## Blood neutrophil cytosol in critical COVID-19 compared with healthy donors

Neutrophils were isolated from the blood of critically ill COVID-19 patients and of healthy donors, and their cytosolic proteins were compared by label-free spectral counting. Critical COVID-19 involves a hyperinflammatory state in which neutrophils are overactivated and reprogrammed. The study centres on cytosolic PCNA, which in neutrophils scaffolds proteins that control survival, NADPH oxidase activity and metabolism.

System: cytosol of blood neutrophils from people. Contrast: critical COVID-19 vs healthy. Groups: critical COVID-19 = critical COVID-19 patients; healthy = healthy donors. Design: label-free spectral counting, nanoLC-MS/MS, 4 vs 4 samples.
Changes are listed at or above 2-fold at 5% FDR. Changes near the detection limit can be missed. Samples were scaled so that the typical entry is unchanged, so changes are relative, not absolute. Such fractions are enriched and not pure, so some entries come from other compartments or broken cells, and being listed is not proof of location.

Of 727 proteins compared, 4 were higher and 2 lower in “critical COVID-19” than in “healthy”.

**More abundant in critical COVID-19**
gene	protein	fold	q
HSP90B1	Endoplasmin	5.5×	0.02
TPI1	Triosephosphate isomerase	3.4×	0.01

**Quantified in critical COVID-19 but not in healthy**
symbol	protein_name	replicates_detected
LAP3	Cytosol aminopeptidase	4/4
FKBP5	Peptidyl-prolyl cis-trans isomerase FKBP5	4/4

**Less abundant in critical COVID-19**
gene	protein_name	fold	q
CAMP	Cathelicidin antimicrobial peptide	14×	0.04
MSN	Moesin	2.3×	0.03

Endoplasmin, triosephosphate isomerase and the interferon-inducible aminopeptidase LAP3 rise, while the antimicrobial peptide cathelicidin falls sharply, possibly reflecting altered granule content in neutrophils from patients. FKBP5 is induced by glucocorticoids, so it may mark corticosteroid treatment rather than the infection itself.